## PGK1, Phosphoglycerate kinase, Candida albicans

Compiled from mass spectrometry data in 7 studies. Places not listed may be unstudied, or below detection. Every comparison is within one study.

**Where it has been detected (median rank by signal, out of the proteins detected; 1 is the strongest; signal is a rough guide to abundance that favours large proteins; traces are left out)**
  cultured cells; no. 8 of 3400 (4 studies, 2 to 13)
  bone marrow-derived macrophages (Mus musculus with Candida albicans); no. 46 of 9300 (1 study)

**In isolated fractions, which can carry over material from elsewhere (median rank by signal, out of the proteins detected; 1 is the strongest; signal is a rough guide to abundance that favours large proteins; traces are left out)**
  biofilm, extracellular vesicles; no. 12 of 400 (1 study)
  cultured cells, mitochondria; no. 140 of 2000 (1 study)

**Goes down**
  Candida albicans SC5314 cells | Spider medium vs YNB minimal medium | 1.8x (n=4)